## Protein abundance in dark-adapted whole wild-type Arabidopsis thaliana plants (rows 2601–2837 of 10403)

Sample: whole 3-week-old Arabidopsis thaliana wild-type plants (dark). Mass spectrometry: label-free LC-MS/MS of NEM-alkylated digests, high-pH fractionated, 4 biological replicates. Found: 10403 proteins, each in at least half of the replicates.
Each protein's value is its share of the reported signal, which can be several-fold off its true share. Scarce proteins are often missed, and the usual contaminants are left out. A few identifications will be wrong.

2601. At3g15090, AT3g15090/K15M2_24: 43 ppm
2602. E1 ALPHA, Pyruvate dehydrogenase E1 component subunit alpha-1, mitochondrial: 43 ppm
2603. COG8, Conserved oligomeric Golgi complex subunit 8: 43 ppm
2604. SBT4.1, Subtilisin-like protease SBT4.1: 43 ppm
2605. At5g44400, Berberine bridge enzyme-like 26: 43 ppm
2606. FLZ6, FCS-Like Zinc finger 6: 43 ppm
2607. CCD4, Probable carotenoid cleavage dioxygenase 4, chloroplastic: 43 ppm
2608. MURE, UDP-N-acetylmuramoyl-L-alanyl-D-glutamate--2,6-diaminopimelate ligase MurE homolog, chloroplastic: 43 ppm
2609. AT1G35340, ATP-dependent protease La (LON) domain protein: 43 ppm
2610. At1g30070/T1P2_12, Calcyclin-binding protein: 43 ppm
2611. MAM1, Methylthioalkylmalate synthase 1: 43 ppm
2612. At3g04930, Probable transcription factor At3g04930: 43 ppm
2613. CORI3, Cystine lyase CORI3: 43 ppm
2614. At5g43745, Putative ion channel POLLUX-like 2: 43 ppm
2615. RPL36A, Large ribosomal subunit protein eL36z: 43 ppm
2616. AT5G15270, RNA-binding KH domain-containing protein: 43 ppm
2617. BHLH128, Transcription factor bHLH128: 43 ppm
2618. At3g15590, Pentatricopeptide repeat-containing protein At3g15590, mitochondrial: 43 ppm
2619. PRP8A, Pre-mRNA-processing-splicing factor 8A: 43 ppm
2620. BGLU26, Beta-glucosidase 26, peroxisomal: 43 ppm
2621. PDE338, Protein PIGMENT DEFECTIVE 338, chloroplastic: 43 ppm
2622. P67, Pentatricopeptide repeat-containing protein At4g16390, chloroplastic: 43 ppm
2623. BOLA4, Protein BOLA4, chloroplastic/mitochondrial: 43 ppm
2624. TIF3A1, Eukaryotic translation initiation factor 3 subunit A: 43 ppm
2625. MSI17.2, Peptidyl-tRNA hydrolase family protein: 43 ppm
2626. AT3G19010, 2-oxoglutarate (2OG) and Fe(II)-dependent oxygenase superfamily protein: 43 ppm
2627. DRMH1, Dormancy-associated protein homolog 1: 42 ppm
2628. At1g04800, At1g04800: 42 ppm
2629. At5g15805, Chaperone: 42 ppm
2630. DHS1, Phospho-2-dehydro-3-deoxyheptonate aldolase 1, chloroplastic: 42 ppm
2631. At3g50520, Phosphoglycerate mutase-like protein 4: 42 ppm
2632. U2AF35B, Splicing factor U2af small subunit B: 42 ppm
2633. RPN7, 26S proteasome non-ATPase regulatory subunit 6 homolog: 42 ppm
2634. PTAC3, Plastid transcriptionally active 3: 42 ppm
2635. At5g06590/F15M7_12, Spindle and kinetochore-associated protein 3: 42 ppm
2636. At3g25470, Bacterial hemolysin-like protein: 42 ppm
2637. RH5, DEAD-box ATP-dependent RNA helicase 5: 42 ppm
2638. TML, At5g57460: 42 ppm
2639. At2g30930, Expressed protein: 42 ppm
2640. At4g01897, At4g01897: 42 ppm
2641. MCO15.16, At5g55210: 42 ppm
2642. T5L19.180, Protein phosphatase methylesterase 1: 42 ppm
2643. CTL1, Chitinase-like protein 1: 42 ppm
2644. AT2G15270, Expressed protein: 42 ppm
2645. FUM2, Fumarate hydratase 2: 42 ppm
2646. NUG2, Nuclear/nucleolar GTPase 2: 42 ppm
2647. RPL35AA, Large ribosomal subunit protein eL33w: 42 ppm
2648. MCCB, Methylcrotonoyl-CoA carboxylase beta chain, mitochondrial: 42 ppm
2649. RRS1, Disease resistance protein RRS1: 42 ppm
2650. At2g15860, BAT2 domain protein: 42 ppm
2651. DCD, Bifunctional D-cysteine desulfhydrase/1-aminocyclopropane-1-carboxylate deaminase, mitochondrial: 42 ppm
2652. At3g04890, Adenine phosphoribosyltransferase-like protein, putative (DUF2358): 42 ppm
2653. PMD1, Peroxisomal and mitochondrial division factor 1: 42 ppm
2654. AT3G14920, Peptide-N4-(N-acetyl-beta-glucosaminyl)asparagine amidase A protein: 42 ppm
2655. GAE6, UDP-glucuronate 4-epimerase 6: 42 ppm
2656. ICR2, Interactor of constitutive active ROPs 2, chloroplastic: 42 ppm
2657. CYP83B1, Cytochrome P450 83B1: 42 ppm
2658. PTAC5, Plastid transcriptionally active 5: 42 ppm
2659. AUXILIN-LIKE3, At1g21660: 42 ppm
2660. PDIL5-1, Protein disulfide-isomerase 5-1: 42 ppm
2661. RGLG1, E3 ubiquitin-protein ligase RGLG1: 42 ppm
2662. ATOZI1, AT0ZI1 protein: 42 ppm
2663. CYP73A5, Trans-cinnamate 4-monooxygenase: 42 ppm
2664. MNC6.16, At5g53620: 42 ppm
2665. SH3P3, SH3 domain-containing protein 3: 42 ppm
2666. F4F15.90, ARM repeat superfamily protein: 42 ppm
2667. NF-YC11, At3g12480/MQC3.32: 42 ppm
2668. GGCT2;3, Gamma-glutamylcyclotransferase 2-3: 42 ppm
2669. At5g37400, DUF577 domain-containing protein: 42 ppm
2670. MFL1, Protein MITOFERRINLIKE 1, chloroplastic: 42 ppm
2671. At3g05000, Transport protein particle (TRAPP) component: 42 ppm
2672. At2g22795, Myb-like protein X: 41 ppm
2673. At4g34450, Coatomer subunit gamma: 41 ppm
2674. SECA1, Protein translocase subunit SECA1, chloroplastic: 41 ppm
2675. At1g15270, F9L1.21 protein: 41 ppm
2676. PFD3, Prefoldin subunit 3: 41 ppm
2677. PFC1, Ribosomal RNA small subunit methyltransferase, chloroplastic: 41 ppm
2678. At5g43450, 1-aminocyclopropane-1-carboxylate oxidase homolog 10: 41 ppm
2679. At4g34290, SWIB/MDM2 domain superfamily protein: 41 ppm
2680. ATEXO70D2, Exocyst subunit Exo70 family protein: 41 ppm
2681. BGAL1, Beta-galactosidase 1: 41 ppm
2682. SOX, Sulfite oxidase: 41 ppm
2683. SNX2A, Sorting nexin 2A: 41 ppm
2684. AKR4C11, Aldo-keto reductase family 4 member C11: 41 ppm
2685. ATATH8, Protein kinase superfamily protein: 41 ppm
2686. GDI2, Guanosine nucleotide diphosphate dissociation inhibitor 2: 41 ppm
2687. At4g30140, GDSL esterase/lipase At4g30140: 41 ppm
2688. GATA, Glutamyl-tRNA(Gln) amidotransferase subunit A, chloroplastic/mitochondrial: 41 ppm
2689. XID, Myosin XI D: 41 ppm
2690. BCAT3, Branched-chain-amino-acid aminotransferase: 41 ppm
2691. RBP47A, Polyadenylate-binding protein RBP47A: 41 ppm
2692. GLN1-1, Glutamine synthetase cytosolic isozyme 1-1: 41 ppm
2693. At4g37820, Transmembrane protein: 41 ppm
2694. TRPA1, Tryptophan synthase alpha chain: 41 ppm
2695. At1g01730, T1N6.14 protein: 41 ppm
2696. RAD23A, Probable ubiquitin receptor RAD23a: 41 ppm
2697. CXE4, Probable carboxylesterase 4, mitochondrial: 41 ppm
2698. APT3, Adenine phosphoribosyltransferase 3: 41 ppm
2699. EMB1417, Pentatricopeptide repeat-containing protein At4g21190: 41 ppm
2700. GAL1, Galactokinase: 41 ppm
2701. CML35, Probable calcium-binding protein CML35: 41 ppm
2702. SBT1.8, Subtilisin-like protease SBT1.8: 41 ppm
2703. IBI1, Aspartate--tRNA ligase 2, cytoplasmic: 41 ppm
2704. PP2AA2, Serine/threonine-protein phosphatase 2A 65 kDa regulatory subunit A beta isoform: 41 ppm
2705. SYP52, Syntaxin of plants 52: 41 ppm
2706. GLX2-4, Probable hydroxyacylglutathione hydrolase 2, chloroplastic: 41 ppm
2707. MPPalpha2, Probable mitochondrial-processing peptidase subunit alpha-2, chloroplastic/mitochondrial: 41 ppm
2708. PXG4, Probable peroxygenase 4: 41 ppm
2709. MTHFR2, Methylenetetrahydrofolate reductase (NADH) 2: 40 ppm
2710. RPT2, Root phototropism protein 2: 40 ppm
2711. CSY3, Citrate synthase 3, peroxisomal: 40 ppm
2712. CXXS1, Thioredoxin-like protein CXXS1: 40 ppm
2713. At1g64583, Tetratricopeptide repeat (TPR)-like superfamily protein: 40 ppm
2714. At1g23430, Peptidase C15, pyroglutamyl peptidase I-like protein: 40 ppm
2715. At4g16380, Heavy metal transport/detoxification superfamily protein: 40 ppm
2716. ETFA, Electron transfer flavoprotein subunit alpha, mitochondrial: 40 ppm
2717. PDAT1, Phospholipid:diacylglycerol acyltransferase 1: 40 ppm
2718. At2g25310, ER membrane protein complex subunit-like protein (DUF2012): 40 ppm
2719. At5g18470, Curculin-like (Mannose-binding) lectin family protein: 40 ppm
2720. At5g16870, aminoacyl-tRNA hydrolase: 40 ppm
2721. DABB1, Stress-response A/B barrel domain-containing protein DABB1: 40 ppm
2722. PDE331, Expressed protein: 40 ppm
2723. At2g02570, Nucleic acid binding/RNA binding protein: 40 ppm
2724. GDPD5, Glycerophosphodiester phosphodiesterase GDPD5: 40 ppm
2725. At4g24170, Kinesin-like protein: 40 ppm
2726. PER49, Peroxidase 49: 40 ppm
2727. PCK1, Phosphoenolpyruvate carboxykinase (ATP) 1: 40 ppm
2728. ATL32, RING-H2 finger protein ATL32: 40 ppm
2729. PGM48, Plastoglobule-localized metallopeptidase 48, chloroplastic: 40 ppm
2730. At1g60070, AP-1 complex subunit gamma-2: 40 ppm
2731. P4H10, Probable prolyl 4-hydroxylase 10: 40 ppm
2732. ANX1, Receptor-like protein kinase ANXUR1: 40 ppm
2733. ASP3, Aspartate aminotransferase 3, chloroplastic: 40 ppm
2734. ALDH10A8, Aminoaldehyde dehydrogenase ALDH10A8, chloroplastic: 40 ppm
2735. NHL12, NDR1/HIN1-like protein 12: 40 ppm
2736. At5g06120, ARM repeat superfamily protein: 40 ppm
2737. At1g77550, At1g77550: 40 ppm
2738. SNX1, Sorting nexin 1: 40 ppm
2739. ROF1, peptidylprolyl isomerase: 40 ppm
2740. At4g19450, Major facilitator superfamily protein: 40 ppm
2741. HMGS, Hydroxymethylglutaryl-CoA synthase: 40 ppm
2742. NAIP2, At1g16520: 40 ppm
2743. At2g31390, Probable fructokinase-1: 40 ppm
2744. PDE318, P-loop containing nucleoside triphosphate hydrolases superfamily protein: 40 ppm
2745. ERF1-2, Eukaryotic peptide chain release factor subunit 1-2: 40 ppm
2746. SETH5, Transducin family protein / WD-40 repeat family protein: 40 ppm
2747. PCMP-E25, Pentatricopeptide repeat-containing protein At1g09220, mitochondrial: 40 ppm, seen in 2 of 4
2748. JAL33, Jacalin-related lectin 33: 40 ppm
2749. At1g73940, At1g73940/F2P9_19: 39 ppm
2750. BXL1, Beta-D-xylosidase 1: 39 ppm
2751. SOQ1, Protein SUPPRESSOR OF QUENCHING 1, chloroplastic: 39 ppm
2752. ALB4, ALBINO3-like protein 1, chloroplastic: 39 ppm
2753. SFR2, Galactolipid galactosyltransferase SFR2, chloroplastic: 39 ppm
2754. At2g46140, Desiccation-related protein At2g46140: 39 ppm
2755. PUR3, Phosphoribosylglycinamide formyltransferase, chloroplastic: 39 ppm
2756. CKS, Nucleotide-diphospho-sugar transferases superfamily protein: 39 ppm
2757. TCP14, Transcription factor TCP14: 39 ppm
2758. MDC12.2, Sec14p-like phosphatidylinositol transfer family protein: 39 ppm
2759. ATBFRUCT1, Glycosyl hydrolases family 32 protein: 39 ppm
2760. UPL2, E3 ubiquitin-protein ligase UPL2: 39 ppm
2761. IWS1, Protein IWS1 homolog 1: 39 ppm
2762. At3g25545, AT3g25550/MWL2_17: 39 ppm
2763. At2g34930, Disease resistance family protein / LRR family protein: 39 ppm
2764. BSK1, Serine/threonine-protein kinase BSK1: 39 ppm
2765. ABC1K7, Protein ACTIVITY OF BC1 COMPLEX KINASE 7, chloroplastic: 39 ppm
2766. At1g21670, DPP6 amino-terminal domain protein: 39 ppm
2767. At3g07030, Alba DNA/RNA-binding protein: 39 ppm
2768. At4g37920, Uncharacterized protein At4g37920: 39 ppm
2769. NUP98A, Nuclear pore complex protein NUP98A: 39 ppm
2770. ALDH22A1, Aldehyde dehydrogenase 22A1: 39 ppm
2771. PVA42, Vesicle-associated protein 4-2: 39 ppm
2772. At3g51950, Zinc finger CCCH domain-containing protein 46: 39 ppm
2773. ERO2, Endoplasmic reticulum oxidoreductins 2: 39 ppm
2774. TIC56, Protein TIC 56, chloroplastic: 39 ppm
2775. UBP12, Ubiquitin C-terminal hydrolase 12: 39 ppm
2776. ARD4, Acireductone dioxygenase 4: 39 ppm
2777. FC2, Ferrochelatase-2, chloroplastic: 39 ppm
2778. At4g34480, glucan endo-1,3-beta-D-glucosidase: 39 ppm
2779. At5g26710, Glutamate--tRNA ligase, cytoplasmic: 39 ppm
2780. PDP2, PWWP domain-containing protein 2: 38 ppm
2781. At5g53330, Proline-rich cell wall protein-like: 38 ppm
2782. AGD7, ADP-ribosylation factor GTPase-activating protein AGD7: 38 ppm
2783. At5g45490, Probable disease resistance protein At5g45490: 38 ppm
2784. At2g47250, Probable pre-mRNA-splicing factor ATP-dependent RNA helicase DEAH3: 38 ppm
2785. BIP1, Heat shock 70 kDa protein BIP1: 38 ppm
2786. At4g09670, Uncharacterized oxidoreductase At4g09670: 38 ppm
2787. MSJ1.11, Nuclear protein-like: 38 ppm
2788. At2g32580, Transmembrane protein, putative (DUF1068): 38 ppm
2789. rpoB, DNA-directed RNA polymerase subunit beta: 38 ppm
2790. At1g48210, Protein kinase superfamily protein: 38 ppm
2791. KELP, RNA polymerase II transcriptional coactivator KELP: 38 ppm
2792. At5g38060, Carboxypeptidase: 38 ppm
2793. RPP3A, Large ribosomal subunit protein P3z: 38 ppm
2794. OEP24B, Outer envelope pore protein 24B, chloroplastic: 38 ppm
2795. BLH1, BEL1-like homeodomain protein 1: 38 ppm
2796. MKK5, Mitogen-activated protein kinase kinase 5: 38 ppm
2797. DEGP8, Protease Do-like 8, chloroplastic: 38 ppm
2798. At1g29880, Glycine--tRNA ligase, mitochondrial 1: 38 ppm
2799. C7A10.860, Uncharacterized protein At4g36500: 38 ppm
2800. At3g20370, TRAF-like family protein: 38 ppm
2801. AHASS1, Acetolactate synthase small subunit 1, chloroplastic: 38 ppm
2802. VTI12, Vesicle transport v-SNARE 12: 38 ppm
2803. FTSZ2-1, Cell division protein FtsZ homolog 2-1, chloroplastic: 38 ppm
2804. At1g70820, phosphoglucomutase (alpha-D-glucose-1,6-bisphosphate-dependent): 38 ppm
2805. SMC3, Structural maintenance of chromosomes protein 3: 38 ppm
2806. At3g23300, Probable methyltransferase PMT1: 38 ppm
2807. TPP2, Tripeptidyl-peptidase 2: 38 ppm
2808. THFS, Formate--tetrahydrofolate ligase: 38 ppm
2809. APR1, 5'-adenylylsulfate reductase 1, chloroplastic: 38 ppm
2810. PYD1, Dihydropyrimidine dehydrogenase (NADP(+)), chloroplastic: 38 ppm
2811. RLP29, Receptor like protein 29: 38 ppm
2812. SYP61, Syntaxin-61: 38 ppm
2813. HSP90-6, Heat shock protein 90-6, mitochondrial: 38 ppm
2814. TOL2, TOM1-like protein 2: 38 ppm
2815. At1g05720/F3F20_17, Selenoprotein family protein: 38 ppm
2816. TIF4A-2, Eukaryotic initiation factor 4A-2: 38 ppm
2817. SAP130A, Spliceosome-associated protein 130 A: 38 ppm
2818. PAO, Pheophorbide a oxygenase, chloroplastic: 38 ppm
2819. At2g42975, Myosin-G heavy chain-like protein: 38 ppm
2820. At2g18630, Transmembrane protein, putative (DUF677): 38 ppm
2821. PER22, Peroxidase 22: 38 ppm
2822. GSTL1, Glutathione S-transferase L1: 38 ppm
2823. ATS3B, Embryo-specific protein ATS3B: 38 ppm
2824. BGLU40, Beta-glucosidase 40: 38 ppm
2825. At3g20790, NAD(P)-binding Rossmann-fold superfamily protein: 38 ppm
2826. PTP1, Protein-tyrosine-phosphatase PTP1: 38 ppm
2827. CRT3, Calreticulin-3: 38 ppm
2828. At2g37230, Large ribosomal subunit protein mL102 (rPPR5): 38 ppm
2829. MSRA3, Peptide methionine sulfoxide reductase A3: 37 ppm
2830. At4g29360, glucan endo-1,3-beta-D-glucosidase: 37 ppm
2831. At4g18460, D-aminoacyl-tRNA deacylase: 37 ppm
2832. YUP8H12.12, At1g05270: 37 ppm
2833. BBR, E3 ubiquitin ligase BIG BROTHER-related: 37 ppm
2834. F15G16.210, Eukaryotic aspartyl protease family protein: 37 ppm
2835. At1g31730, AP-4 complex subunit epsilon: 37 ppm
2836. INVE, Alkaline/neutral invertase E, chloroplastic: 37 ppm
2837. TH2, Bifunctional TH2 protein, mitochondrial: 37 ppm